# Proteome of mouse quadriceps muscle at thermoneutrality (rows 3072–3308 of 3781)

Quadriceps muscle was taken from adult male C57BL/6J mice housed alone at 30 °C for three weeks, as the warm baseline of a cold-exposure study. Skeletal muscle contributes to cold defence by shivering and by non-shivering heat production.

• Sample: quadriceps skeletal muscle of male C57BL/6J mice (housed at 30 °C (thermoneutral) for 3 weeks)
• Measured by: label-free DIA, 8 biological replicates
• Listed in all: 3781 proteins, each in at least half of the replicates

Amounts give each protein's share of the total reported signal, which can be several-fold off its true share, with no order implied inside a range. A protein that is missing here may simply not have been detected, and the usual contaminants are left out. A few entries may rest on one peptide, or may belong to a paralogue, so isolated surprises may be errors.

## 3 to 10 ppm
• Abca8b – ABC-type organic anion transporter ABCA8B
• Acbd3 – Golgi resident protein GCP60
• Ache – Acetylcholinesterase
• Acox3 – Peroxisomal acyl-coenzyme A oxidase 3
• Agk – Acylglycerol kinase, mitochondrial
• Aldh3a1/Aldh3a2 – Aldehyde dehydrogenase, dimeric NADP-preferring
• Alg13 – UDP-N-acetylglucosamine transferase subunit ALG13
• Alg3 – Dol-P-Man:Man(5)GlcNAc(2)-PP-Dol alpha-1,3-mannosyltransferase
• Alg9 – Alpha-1,2-mannosyltransferase ALG9
• Alpl – Alkaline phosphatase, tissue-nonspecific isozyme
• Amy1 – Alpha-amylase 1
• Ank2 – Ankyrin-2
• Ankrd28 – Serine/threonine-protein phosphatase 6 regulatory ankyrin repeat subunit A
• Aox1 – Aldehyde oxidase 1
• Ap1m1 – AP-1 complex subunit mu-1
• Arhgef6 – Rho guanine nucleotide exchange factor 6
• Asb16 – Ankyrin repeat and SOCS box protein 16
• Aspa – Aspartoacylase
• Aspscr1 – Tether containing UBX domain for GLUT4
• Ass1 – Argininosuccinate synthase
• Atp6v0a1 – V-type proton ATPase 116 kDa subunit a 1
• Atxn2 – Ataxin-2
• Aven – Cell death regulator Aven
• Bag1 – BAG family molecular chaperone regulator 1
• Bccip – BRCA2 and CDKN1A-interacting protein
• Bod1 – Biorientation of chromosomes in cell division protein 1
• Brcc3 – Lys-63-specific deubiquitinase BRCC36
• C5 – Complement C5
• C8b – Complement component C8 beta chain
• C8g – Complement component C8 gamma chain
• Cars2 – Probable cysteine--tRNA ligase, mitochondrial
• Cbr3 – Carbonyl reductase [NADPH] 3
• Cc2d1b – Coiled-coil and C2 domain-containing protein 1B
• Ccar2 – Cell cycle and apoptosis regulator protein 2
• Ccdc127 – Coiled-coil domain-containing protein 127
• Ccdc22 – Coiled-coil domain-containing protein 22
• Cd44 – CD44 antigen
• Ceacam1 – Cell adhesion molecule CEACAM1
• Ces1f – Carboxylesterase 1F
• Chac2 – Putative glutathione-specific gamma-glutamylcyclotransferase 2
• Chil3 – Chitinase-like protein 3
• Cmc1 – COX assembly mitochondrial protein homolog
• Cnpy4 – Protein canopy homolog 4
• Coq10b – Coenzyme Q-binding protein COQ10 homolog B, mitochondrial
• Coro1a – Coronin-1A
• Cpe – Carboxypeptidase E
• Cpsf6 – Cleavage and polyadenylation specificity factor subunit 6
• Ddrgk1 – DDRGK domain-containing protein 1
• Dennd4c – DENN domain-containing protein 4C
• Dguok – Deoxyguanosine kinase, mitochondrial
• Dis3l2 – DIS3-like exonuclease 2
• Dmkn – Dermokine
• Dnaaf5 – Dynein axonemal assembly factor 5
• Dnajc25 – DnaJ homolog subfamily C member 25
• Dnajc7 – DnaJ homolog subfamily C member 7
• Ear2 – Eosinophil cationic protein 2
• Eif2b4 – Translation initiation factor eIF2B subunit delta
• Eif2b5 – Translation initiation factor eIF2B subunit epsilon
• Eif4a3 – Eukaryotic initiation factor 4A-III
• Engase – Cytosolic endo-beta-N-acetylglucosaminidase
• Exoc3 – Exocyst complex component 3
• F12 – Coagulation factor XII
• Fgf1 – Fibroblast growth factor 1
• Filip1 – Filamin-A-interacting protein 1
• Fmo2 – Dimethylaniline monooxygenase [N-oxide-forming] 2
• Galk2 – N-acetylgalactosamine kinase
• Ggact – Gamma-glutamylaminecyclotransferase
• Ggps1 – Geranylgeranyl pyrophosphate synthase
• Git2 – ARF GTPase-activating protein GIT2
• Gpam – Glycerol-3-phosphate acyltransferase 1, mitochondrial
• Grk3/Grk2 – G protein-coupled receptor kinase 3
• Gstt3 – Glutathione S-transferase theta-3
• Guf1 – Translation factor Guf1, mitochondrial
• H2-K1 – H-2 class I histocompatibility antigen, K-B alpha chain
• H2ac15 – Histone H2A type 1-K
• Hacd3 – Very-long-chain (3R)-3-hydroxyacyl-CoA dehydratase 3
• Hbb-bh1 – Hemoglobin subunit beta-H1
• Hmgcs1 – Hydroxymethylglutaryl-CoA synthase, cytoplasmic
• Hsd17b11 – Estradiol 17-beta-dehydrogenase 11
• Htatsf1 – 17S U2 SnRNP complex component HTATSF1
• Igkv12-41 – Immunoglobulin kappa chain variable 12-41
• Irf3 – Interferon regulatory factor 3
• Itgav – Integrin alpha-V
• Itm2b – Integral membrane protein 2B
• Jchain – Immunoglobulin J chain
• Kcmf1 – E3 ubiquitin-protein ligase KCMF1
• Kti12 – Protein KTI12 homolog
• Lmod2 – Leiomodin-2
• Map1b/Map1a – Microtubule-associated protein 1B
• Mapk8/Mapk9 – Mitogen-activated protein kinase 8
• Mapkapk3 – MAP kinase-activated protein kinase 3
• Mark3 – MAP/microtubule affinity-regulating kinase 3
• Micu3 – Calcium uptake protein 3, mitochondrial
• Mrpl11 – Large ribosomal subunit protein uL11m
• Mrpl27 – Large ribosomal subunit protein bL27m
• Mrpl3 – Large ribosomal subunit protein uL3m
• Mrpl34 – Large ribosomal subunit protein bL34m
• Mrps10 – Small ribosomal subunit protein uS10m
• Mrps7 – Small ribosomal subunit protein uS7m
• Mup2 – Major urinary protein 2
• Mup20 – Major urinary protein 20
• Nfib – Nuclear factor 1 B-type
• Nhej1 – Non-homologous end-joining factor 1
• Nop58 – Nucleolar protein 58
• Nub1 – NEDD8 ultimate buster 1
• Nudt13 – NAD(P)H pyrophosphatase NUDT13, mitochondrial
• Nudt15 – Nucleotide triphosphate diphosphatase NUDT15
• Nudt19 – Acyl-coenzyme A diphosphatase NUDT19
• Oga – Protein O-GlcNAcase
• Oma1 – Metalloendopeptidase OMA1, mitochondrial
• Optn – Optineurin
• Oxld1 – Oxidoreductase-like domain-containing protein 1
• P06330 – Ig heavy chain V region AC38 205.12
• Parl – Presenilin-associated rhomboid-like protein, mitochondrial
• Parp1 – Poly [ADP-ribose] polymerase 1
• Pars2 – Probable proline--tRNA ligase, mitochondrial
• Pcna – Proliferating cell nuclear antigen
• Pcnt – Pericentrin
• Pde12 – 2',5'-phosphodiesterase 12
• Pecr – Peroxisomal trans-2-enoyl-CoA reductase
• Pex5 – Peroxisomal targeting signal 1 receptor
• Pi16 – Peptidase inhibitor 16
• Pnpla2 – Patatin-like phospholipase domain-containing protein 2
• Pnpt1 – Polyribonucleotide nucleotidyltransferase 1, mitochondrial
• Ppm1g – Protein phosphatase 1G
• Prpf4 – U4/U6 small nuclear ribonucleoprotein Prp4
• Psmd10 – 26S proteasome non-ATPase regulatory subunit 10
• Ptgis – Prostacyclin synthase
• Ptpmt1 – Phosphatidylglycerophosphatase and protein-tyrosine phosphatase 1
• Pxmp2 – Peroxisomal membrane protein 2
• Rab3gap2 – Rab3 GTPase-activating protein non-catalytic subunit
• Rabl6 – Rab-like protein 6
• Rbx1 – E3 ubiquitin-protein ligase RBX1
• Rcn1 – Reticulocalbin-1
• Rela – Transcription factor p65
• Riok3 – Serine/threonine-protein kinase RIO3
• Rmc1 – Regulator of MON1-CCZ1 complex
• Rnf181 – E3 ubiquitin-protein ligase RNF181
• Rnmt – mRNA cap guanine-N(7) methyltransferase
• Rock2 – Rho-associated protein kinase 2
• Rsl1d1 – Ribosomal L1 domain-containing protein 1
• Rtkn2 – Rhotekin-2
• Scyl2 – SCY1-like protein 2
• Sec63 – Translocation protein SEC63 homolog
• Sema3c – Semaphorin-3C
• Sf3a3 – Splicing factor 3A subunit 3
• Shoc2 – Leucine-rich repeat protein SHOC-2
• Sil1 – Nucleotide exchange factor SIL1
• Sirt3 – NAD-dependent protein deacetylase sirtuin-3
• Skic8 – Superkiller complex protein 8
• Slc25a10 – Mitochondrial dicarboxylate carrier
• Slc25a19 – Mitochondrial thiamine pyrophosphate carrier
• Slc25a24 – Mitochondrial adenyl nucleotide antiporter SLC25A24
• Slc25a46 – Mitochondrial outer membrane protein SLC25A46
• Slc27a4 – Long-chain fatty acid transport protein 4
• Slc29a1 – Equilibrative nucleoside transporter 1
• Slc39a7 – Zinc transporter SLC39A7
• Slc44a1 – Choline transporter-like protein 1
• Smap1 – Stromal membrane-associated protein 1
• Smpd2 – Sphingomyelin phosphodiesterase 2
• Snx1 – Sorting nexin-1
• Stat3 – Signal transducer and activator of transcription 3
• Strip1 – Striatin-interacting protein 1
• Stub1 – E3 ubiquitin-protein ligase CHIP
• Swap70 – Switch-associated protein 70
• Tbx15 – T-box transcription factor TBX15
• Tcerg1 – Transcription elongation regulator 1
• Tesmin – Tesmin
• Tgfb1i1 – Transforming growth factor beta-1-induced transcript 1 protein
• Thyn1 – Thymocyte nuclear protein 1
• Tial1 – Nucleolysin TIAR
• Tm9sf4 – Transmembrane 9 superfamily member 4
• Tmub1 – Transmembrane and ubiquitin-like domain-containing protein 1
• Tnpo2 – Transportin-2
• Top2b – DNA topoisomerase 2-beta
• Tpbgl – Trophoblast glycoprotein-like
• Triap1 – TP53-regulated inhibitor of apoptosis 1
• Trmu – Mitochondrial tRNA-specific 2-thiouridylase 1
• Tubg1/Tubg2 – Tubulin gamma-1 chain
• Twf1/Twf2 – Twinfilin-1
• Txlna – Alpha-taxilin
• Uckl1 – Uridine-cytidine kinase-like 1
• Wasf2 – Actin-binding protein WASF2
• Wtip/Limd1 – Wilms tumor protein 1-interacting protein
• Yme1l1 – ATP-dependent zinc metalloprotease YME1L1
• Zfand6 – AN1-type zinc finger protein 6

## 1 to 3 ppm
• Agfg1 – Arf-GAP domain and FG repeat-containing protein 1
• Ankh – Mineralization regulator ANKH
• Ap3b1 – AP-3 complex subunit beta-1
• Atg5 – Autophagy protein 5
• Atp2b4 – Plasma membrane calcium-transporting ATPase 4
• Bloc1s2 – Biogenesis of lysosome-related organelles complex 1 subunit 2
• Cd151 – CD151 antigen
• Cd2ap – CD2-associated protein
• Clcc1 – Chloride channel CLIC-like protein 1
• Cox15 – Heme A synthase COX15
• Cox19 – Cytochrome c oxidase assembly protein COX19
• Crym – Ketimine reductase mu-crystallin
• Dmpk – Myotonin-protein kinase
• F10 – Coagulation factor X
• Fam98a – Protein FAM98A
• Fars2 – Phenylalanine--tRNA ligase, mitochondrial
• Glyr1 – Cytokine-like nuclear factor N-PAC
• Heatr3 – HEAT repeat-containing protein 3
• Icmt – Protein-S-isoprenylcysteine O-methyltransferase
• Ifi211/Ifi205a – Interferon-activable protein 211
• Kif2a – Kinesin-like protein KIF2A
• Lrrc38 – Leucine-rich repeat-containing protein 38
• Mrps26 – Small ribosomal subunit protein mS26
• Nmral1 – NmrA-like family domain-containing protein 1
• Nrp1 – Neuropilin-1
• Nubpl – Iron-sulfur cluster transfer protein NUBPL
• Nufip1 – FMR1-interacting protein NUFIP1
• Odr4 – Protein odr-4 homolog
• P01644 – Ig kappa chain V-V region HP R16.7
• P33monox – Putative monooxygenase p33MONOX
• Pkn2 – Serine/threonine-protein kinase N2
• Ppp2r5c – Serine/threonine-protein phosphatase 2A 56 kDa regulatory subunit gamma isoform
• Ptcd2 – Pentatricopeptide repeat-containing protein 2, mitochondrial
• Pts – 6-pyruvoyl tetrahydrobiopterin synthase
• Q9CWU4 – UPF0690 protein C1orf52 homolog
• Rab3gap1 – Rab3 GTPase-activating protein catalytic subunit
• Rab8b – Ras-related protein Rab-8B
• Rbp1 – Retinol-binding protein 1
• Scamp2 – Secretory carrier-associated membrane protein 2
• Sec61a1/Sec61a2 – Protein transport protein Sec61 subunit alpha isoform 1
• Selenow – Selenoprotein W
• Slc4a5 – Electrogenic sodium bicarbonate cotransporter 4
• Snupn – Snurportin-1
• Specc1l – Cytospin-A
• Src/Hck/Lyn – Proto-oncogene tyrosine-protein kinase Src
• Sun1 – SUN domain-containing protein 1
• Tcea3 – Transcription elongation factor A protein 3
• Txnip – Thioredoxin-interacting protein
• Ube3c – Ubiquitin-protein ligase E3C
• Vti1b – Vesicle transport through interaction with t-SNAREs homolog 1B
• Xrcc5 – X-ray repair cross-complementing protein 5